mscL Large-conductance mechanosensitive channel in Escherichia coli

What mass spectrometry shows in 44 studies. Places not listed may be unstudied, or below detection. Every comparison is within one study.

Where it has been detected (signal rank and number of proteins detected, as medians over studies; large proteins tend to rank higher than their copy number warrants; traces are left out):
  biofilm  no. 620 of 2100 (2 studies, 280 to 960)
  cultured cells  no. 780 of 1900 (33 studies, middle half 590 to 1000)
  cultured cells (Escherichia coli with Escherichia virus T7)  no. 1100 of 2700 (1 study)
  cultured cells (Escherichia coli with Piromyces finnis)  no. 990 of 1600 (1 study)
  cultured cells (Escherichia coli with Escherichia phage hildybeyeler)  no. 1500 of 2400 (1 study)

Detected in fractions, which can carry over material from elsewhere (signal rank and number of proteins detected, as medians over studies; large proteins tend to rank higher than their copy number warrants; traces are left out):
  cultured cells, membrane vesicles, gradient fraction 4  no. 280 of 2000 (1 study)
  cultured cells, membrane vesicles, gradient fraction 3  no. 260 of 1600 (1 study)
  cultured cells, Tris/Triton X-100-soluble fraction  no. 190 of 820 (1 study)
  cultured cells, insoluble fraction  no. 300 of 2000 (2 studies, 220 to 380)
  cultured cells, membrane vesicles, gradient fraction 5  no. 310 of 2000 (1 study)
  cultured cells, membrane vesicles, gradient fraction 2  no. 200 of 760 (1 study)
  cultured cells, membranes  no. 290 of 1600 (2 studies, 150 to 440)
  cultured cells, membrane vesicles, gradient fraction 6  no. 380 of 2000 (1 study)
  cultured cells, membrane vesicles, gradient fraction 7  no. 470 of 2000 (1 study)

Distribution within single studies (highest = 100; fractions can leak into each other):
  fractions of cultured cells: membrane vesicles, gradient fraction 4 100, membrane vesicles, gradient fraction 3 95, membrane vesicles, gradient fraction 5 83, membrane vesicles, gradient fraction 2 64, down to membrane vesicles 27
  fractions of cultured cells: Tris/Triton X-100-soluble fraction 100, Tris/SDS-soluble fraction 39

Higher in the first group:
  Escherichia coli cells | pta mutant vs wild type | 2.2× (n=3)
  Escherichia coli BW25113 cultures carrying the pMW118 vector | ssrA deletion vs wild type, both with pMW118 vector | 1.7× (n=3)
  engineered formatotrophic Escherichia coli K4 strains | K4M* strain vs K4e parental strain | 2× (n=3)
  cultured Escherichia coli K-12 MG1655 cells grown in LB broth | lyophilized vs flash-frozen cell pellets before bead-beating | 1.8× (n=5)

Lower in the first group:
  Escherichia coli K-12 MG1655 cells grown in Gutnick minimal medium and nitrogen-starved for 24 h | hfq deletion vs wild type | 1.9× (n=3)
  Escherichia coli K-12 cultures | reduced CM-AMP1 (sub-lethal) vs untreated | 2× (n=5)
  Escherichia coli K-12 MG1655 cultures | 5x rnpA49 amplification vs rnpA49 parent, both at 40 C | 1.7× (n=2)

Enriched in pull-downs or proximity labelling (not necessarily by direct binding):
  pull-downs from Escherichia coli MG1655 lysate with immobilized DXPS-ABP 1 adducts | DXPS-ABP 1 adduct pull-down vs biotin control | 2.9× (n=3, technical repeats)

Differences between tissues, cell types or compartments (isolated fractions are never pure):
  Escherichia coli K-12 MG1655 cells grown in LB to early stationary phase | Tris/Triton X-100-soluble fraction vs Tris-soluble fraction | quantified only in Triton-soluble (n=3)
  Escherichia coli K-12 MG1655 cells grown in LB to early stationary phase | Tris/SDS-soluble fraction vs Tris-soluble fraction | quantified only in SDS-soluble (n=3)